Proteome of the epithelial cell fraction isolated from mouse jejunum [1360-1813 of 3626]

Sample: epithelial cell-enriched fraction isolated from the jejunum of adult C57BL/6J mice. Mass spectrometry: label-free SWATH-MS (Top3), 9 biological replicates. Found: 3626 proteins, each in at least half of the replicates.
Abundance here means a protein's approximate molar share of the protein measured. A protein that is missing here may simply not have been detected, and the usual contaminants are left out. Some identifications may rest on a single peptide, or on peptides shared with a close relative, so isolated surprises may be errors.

| Gene name | Amount (ppm) |
| --- | --- |
| Mrps28 | 140 |
| Asns | 140 |
| Psmc1 | 140 |
| Yme1l1 | 140 |
| Psmd11 | 140 |
| Dhcr24 | 140 |
| Supt5h | 140 |
| Acbd3 | 140 |
| Trim14 | 140 |
| Dnajc8 | 140 |
| Sub1 | 140 |
| Rps29 | 140 |
| Mal2 | 140 |
| Arhgef16 | 140 |
| Ppid | 140 |
| Xrcc5 | 140 |
| Pdlim3 | 140 |
| Apoo | 140 |
| Fam151a | 140 |
| Niban2 | 140 |
| Khk | 140 |
| Ergic1 | 140 |
| Nmt1 | 140 |
| Akr1b1 | 140 |
| Fip1l1 | 140 |
| Glyr1 | 140 |
| Smc3 | 140 |
| Vps29 | 140 |
| Afdn | 140 |
| Cbr3 | 140 |
| Cbx5 | 130 |
| H2-K1 | 130 |
| Atp7a | 130 |
| Micu2 | 130 |
| As3mt | 130 |
| Crat | 130 |
| Ppif | 130 |
| Sf1 | 130 |
| Fkbp8 | 130 |
| Chga | 130 |
| Tmed9 | 130 |
| Nid2 | 130 |
| Naa50 | 130 |
| Enpp4 | 130 |
| Ube2m | 130 |
| Pgm5 | 130 |
| Mrpl2 | 130 |
| Fis1 | 130 |
| Adss2 | 130 |
| Pitrm1 | 130 |
| Eif5 | 130 |
| Blmh | 130 |
| Nup93 | 130 |
| Camk2d | 130 |
| Stoml2 | 130 |
| Prpf4 | 130 |
| Anp32b | 130 |
| Opa1 | 130 |
| Myo18a | 130 |
| Tpm4 | 130 |
| Chd4 | 130 |
| Ermp1 | 130 |
| Rab21 | 130 |
| Eloc | 130 |
| Gatd3 | 130 |
| Alyref | 130 |
| Fn1 | 130 |
| Psmd7 | 130 |
| Ahsa1 | 130 |
| Mtcl1 | 130 |
| Lars1 | 130 |
| Ctnnbl1 | 130 |
| Eif4g2 | 130 |
| Tgfbi | 130 |
| Rasa4 | 130 |
| Tmem30b | 130 |
| Esyt1 | 130 |
| Gcat | 130 |
| Gns | 130 |
| Mthfd1l | 130 |
| P01878 | 130 |
| Myo1c | 130 |
| Nup50 | 130 |
| Nup98 | 130 |
| Naprt | 130 |
| Lss | 130 |
| Psmd14 | 130 |
| Tcea1 | 130 |
| Vps26a | 130 |
| Hars1 | 130 |
| Ptgr1 | 130 |
| Slc4a4 | 130 |
| Gtf2i | 130 |
| Timm8a1 | 130 |
| Aacs | 130 |
| Nup155 | 130 |
| Pcyt2 | 130 |
| Tars1 | 130 |
| Dab1 | 130 |
| Hcfc1 | 130 |
| Bcl2l15 | 130 |
| Glrx3 | 130 |
| Cdc37 | 130 |
| Emc7 | 130 |
| Emc2 | 130 |
| Samhd1 | 130 |
| Pak2 | 130 |
| Cnbp | 130 |
| Paics | 130 |
| Asl | 130 |
| Abcf1 | 130 |
| Pafah1b1 | 130 |
| Usp14 | 130 |
| Gatad2b | 130 |
| Timm8b | 130 |
| Ddx6 | 130 |
| Gmppa | 130 |
| Ndufb1 | 120 |
| Strap | 120 |
| Erlin1 | 120 |
| Mat2a | 120 |
| Mcm4 | 120 |
| Rfk | 120 |
| Stmn1 | 120 |
| Sf3a2 | 120 |
| Pdhx | 120 |
| Vti1b | 120 |
| Psmb3 | 120 |
| Gdi1 | 120 |
| Pdia5 | 120 |
| Dek | 120 |
| Mtrex | 120 |
| Ufl1 | 120 |
| H1-3 | 120 |
| Ptpa | 120 |
| Naxd | 120 |
| Hnf4a | 120 |
| Cbr4 | 120 |
| Psmd1 | 120 |
| Stxbp3 | 120 |
| Arpc1a | 120 |
| Farsb | 120 |
| Dpyd | 120 |
| Cyfip1 | 120 |
| Comtd1 | 120 |
| Atox1 | 120 |
| Faf2 | 120 |
| Otub1 | 120 |
| Sorbs1 | 120 |
| Pml | 120 |
| Pdap1 | 120 |
| Eif2a | 120 |
| Ubtf | 120 |
| Usp5 | 120 |
| Mrpl40 | 120 |
| Plaa | 120 |
| Cse1l | 120 |
| Hnrnpdl | 120 |
| Ube2i | 120 |
| Lrba | 120 |
| Decr2 | 120 |
| Tmem259 | 120 |
| Hsd11b2 | 120 |
| Gtf2b | 120 |
| Ctbp1 | 120 |
| Mcm5 | 120 |
| Rps15 | 120 |
| Mrps9 | 120 |
| Tpp1 | 120 |
| Snx1 | 120 |
| Pigs | 120 |
| Lrp1 | 120 |
| Hmga1 | 120 |
| Rbbp7 | 120 |
| Mcm3 | 120 |
| Sh3bgrl | 120 |
| Vps4b | 120 |
| Cab39 | 120 |
| Slmap | 120 |
| Psmb10 | 120 |
| Ipo4 | 120 |
| Tecr | 120 |
| Rcc2 | 120 |
| Fam3c | 120 |
| Galm | 120 |
| Ripk3 | 120 |
| Mylk | 120 |
| Mrpl49 | 120 |
| Ap1g2 | 120 |
| Get3 | 120 |
| Hpx | 120 |
| Eml2 | 120 |
| Dera | 120 |
| Mrps27 | 120 |
| Snx6 | 120 |
| Rida | 120 |
| Metap2 | 120 |
| Edc4 | 120 |
| Nutf2 | 120 |
| Gar1 | 120 |
| Uchl5 | 120 |
| Mix23 | 120 |
| Ang4 | 120 |
| Galk1 | 120 |
| Ppig | 120 |
| Man2b1 | 120 |
| Rap1b | 120 |
| Emilin1 | 120 |
| Ptcd3 | 120 |
| Amacr | 120 |
| Ddx42 | 120 |
| Armc10 | 120 |
| Mycbp2 | 120 |
| Kgd4 | 120 |
| Naa15 | 120 |
| Ssrp1 | 120 |
| Plp2 | 120 |
| Trnt1 | 110 |
| Eif3e | 110 |
| Arf5 | 110 |
| Tmem43 | 110 |
| Dlg1 | 110 |
| Vps25 | 110 |
| Scamp3 | 110 |
| Efl1 | 110 |
| Fscn1 | 110 |
| Bop1 | 110 |
| Usp47 | 110 |
| Sqle | 110 |
| Mrpl39 | 110 |
| Dnmt1 | 110 |
| Palld | 110 |
| Cant1 | 110 |
| Pdlim7 | 110 |
| Sephs1 | 110 |
| Hpgd | 110 |
| Lamtor2 | 110 |
| Zc3hav1 | 110 |
| Derl1 | 110 |
| Farsa | 110 |
| Heatr5b | 110 |
| Serpinc1 | 110 |
| Adam10 | 110 |
| Alad | 110 |
| Mrps5 | 110 |
| Acot7 | 110 |
| Pspc1 | 110 |
| Ero1a | 110 |
| Naxe | 110 |
| Mrpl50 | 110 |
| Flnc | 110 |
| Gipc2 | 110 |
| Dnm1l | 110 |
| Isoc1 | 110 |
| Mrps15 | 110 |
| Ugp2 | 110 |
| Dpp3 | 110 |
| Arpin | 110 |
| Dync1li1 | 110 |
| Rbbp4 | 110 |
| Srp68 | 110 |
| Ppp2r2a | 110 |
| Cpne1 | 110 |
| Smarce1 | 110 |
| Trappc3 | 110 |
| Pgm1 | 110 |
| Stxbp2 | 110 |
| Lnpep | 110 |
| Pitpna | 110 |
| Casp8 | 110 |
| Prps2 | 110 |
| Asap2 | 110 |
| Mesd | 110 |
| Polr2e | 110 |
| Psmc5 | 110 |
| Ccdc47 | 110 |
| Kdsr | 110 |
| Lin7c | 110 |
| Acss2 | 110 |
| Xirp2 | 110 |
| Vnn1 | 110 |
| Ndufb6 | 110 |
| Mrpl47 | 110 |
| Nup160 | 110 |
| Ybx3 | 110 |
| Cox7b | 110 |
| Atp1a2 | 110 |
| Wasl | 110 |
| Lrrc47 | 110 |
| Abhd12 | 110 |
| Sugt1 | 110 |
| Hspb1 | 110 |
| Tjp3 | 110 |
| Stom | 110 |
| Lig1 | 110 |
| Ppih | 110 |
| Prpf38a | 110 |
| Fam83h | 110 |
| Pcna | 110 |
| Coro7 | 110 |
| Pcyox1 | 110 |
| Sult2b1 | 110 |
| Ppil1 | 110 |
| Mapk13 | 110 |
| Prmt5 | 110 |
| Prmt1 | 110 |
| Mrpl58 | 110 |
| Ces1d | 110 |
| Dnajc11 | 110 |
| Hk2 | 110 |
| Rap1a | 110 |
| Ctbp2 | 110 |
| Ace | 100 |
| Slc44a1 | 100 |
| Atp6v1f | 100 |
| Mri1 | 100 |
| Hacd3 | 100 |
| Lsm2 | 100 |
| Nudc | 100 |
| Srrm1 | 100 |
| Tmx2 | 100 |
| Vwa5a | 100 |
| Hmgn5 | 100 |
| Csde1 | 100 |
| Gtpbp4 | 100 |
| Pdcd6 | 100 |
| Fkbp3 | 100 |
| Srprb | 100 |
| Ssbp1 | 100 |
| Gcg | 100 |
| Wars1 | 100 |
| Arpc5l | 100 |
| Dpf2 | 100 |
| Sparc | 100 |
| Mavs | 100 |
| Eif2s2 | 100 |
| Mapre1 | 100 |
| Nadk2 | 100 |
| Klc4 | 100 |
| Col18a1 | 100 |
| Htra2 | 100 |
| Igf2bp2 | 100 |
| Psmd5 | 100 |
| Myef2 | 100 |
| Aldh4a1 | 100 |
| Arl1 | 100 |
| Cda | 100 |
| Atxn2l | 100 |
| Mt-Cyb | 100 |
| Calu | 100 |
| Cluh | 100 |
| Hdac1 | 100 |
| Psmb9 | 100 |
| Ap1s1 | 100 |
| Qsox1 | 100 |
| Atl2 | 100 |
| Pgap1 | 100 |
| Habp2 | 100 |
| S100a13 | 100 |
| Septin9 | 100 |
| Cyp2b10 | 100 |
| Mrps7 | 100 |
| Igf2r | 100 |
| Hnrnpul1 | 100 |
| Pnpo | 100 |
| Synj2bp | 100 |
| Unc79 | 100 |
| Lxn | 100 |
| Plekha7 | 100 |
| Rsl1d1 | 99 |
| Ap1g1 | 99 |
| Anp32e | 99 |
| Cul1 | 99 |
| Sae1 | 99 |
| Golga2 | 99 |
| Slc43a2 | 99 |
| Tbcb | 99 |
| Rpl22l1 | 99 |
| Sec63 | 99 |
| Nup214 | 99 |
| Emc8 | 99 |
| Sgta | 99 |
| Ddx39a | 98 |
| Hibch | 98 |
| Nfs1 | 98 |
| Map4 | 98 |
| Plrg1 | 98 |
| Ubap2l | 98 |
| Cox17 | 98 |
| Emd | 97 |
| Xpot | 97 |
| Eif4h | 97 |
| Eif3m | 97 |
| Mrpl41 | 97 |
| Hspg2 | 97 |
| Tmem167a | 97 |
| Ube2k | 97 |
| Gspt1 | 97 |
| Cers6 | 97 |
| Mrrf | 97 |
| Npm3 | 97 |
| Lrrfip2 | 97 |
| Mrpl46 | 97 |
| Baiap2l2 | 97 |
| Mrps26 | 97 |
| Vasp | 97 |
| Anxa6 | 97 |
| Rps6ka1 | 97 |
| Ubr4 | 97 |
| Coasy | 97 |
| G3bp2 | 97 |
| Ostf1 | 96 |
| Mrpl43 | 96 |
| Tradd | 96 |
| Lpp | 96 |
| Rbmxl1 | 96 |
| Cd82 | 96 |
| Sh3bgrl3 | 96 |
| Scrn2 | 96 |
| Larp4 | 96 |
| Lama5 | 96 |
| Sorbs2 | 95 |
| Abce1 | 95 |
| Tbca | 95 |
| Hnrnpll | 95 |
| Scamp2 | 95 |
| Mrpl1 | 95 |
| Srp54 | 95 |
| Tbrg4 | 95 |
| Isyna1 | 95 |
| Selenbp1 | 95 |
| Nfkb1 | 95 |
| Nudt5 | 95 |
| Mtnd1 | 95 |
| Isoc2a | 95 |
| Acat2 | 94 |
| Arl6ip5 | 94 |
| Creg1 | 94 |
| Dhrs7 | 94 |
| Mtap | 94 |
| Srpra | 94 |
| Acsf3 | 94 |
| Atxn1l | 94 |
| Chmp4b | 94 |
| Rrm1 | 94 |
| Dpm1 | 94 |
| Pgm3 | 94 |
| Phyh | 93 |
| Nup107 | 93 |
| Ube2l3 | 93 |
| Mical1 | 93 |
| Myo1e | 93 |
| Larp1 | 92 |
| Bax | 92 |